**Arabidopsis thaliana AIP1-2, Actin-interacting protein 1-2**

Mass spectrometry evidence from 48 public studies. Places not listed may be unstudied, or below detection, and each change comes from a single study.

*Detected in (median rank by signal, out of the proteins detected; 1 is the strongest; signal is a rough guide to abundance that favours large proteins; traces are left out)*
• cell suspension culture | no. 840 of 4800 (1 study)
• rosette | no. 910 of 3800 (3 studies, 410 to 2300)
• leaf epidermis (Arabidopsis thaliana with Fusarium graminearum) | no. 930 of 3600 (1 study)
• root | no. 1300 of 5700 (6 studies, 930 to 2100)
• leaf epidermis | no. 1100 of 3700 (1 study)
• leaf | no. 940 of 2800 (11 studies, middle half 890 to 1100)
• whole plant | no. 1200 of 4600 (5 studies, 570 to 4400)
• seedling | no. 1200 of 4200 (16 studies, middle half 900 to 1500)
• shoot | no. 1500 of 4400 (5 studies, 1000 to 2300)
• cultured cells | no. 1700 of 5100 (2 studies, 760 to 2700)
• seedling (Arabidopsis thaliana with Actinacidiphila bryophytorum) | no. 1400 of 2400 (1 study)
• seedling (Arabidopsis thaliana with Actinacidiphila cocklensis) | no. 1500 of 2400 (1 study)
• seed | no. 2700 of 7800 (1 study)

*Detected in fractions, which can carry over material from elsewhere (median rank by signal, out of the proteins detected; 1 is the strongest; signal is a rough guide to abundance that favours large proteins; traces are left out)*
• hypocotyl, cytosol | no. 100 of 2900 (1 study)
• cotyledon, soluble fraction | no. 250 of 1800 (1 study)

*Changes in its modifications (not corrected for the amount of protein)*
• K121 ubiquitination (K-ε-GG) (Q9LV35): dexamethasone (10 µM, 6 h, VND7 induction) vs mock, in VND7-VP16-GR line [10-day-old Arabidopsis thaliana seedlings]: 2.4x lower (n=4)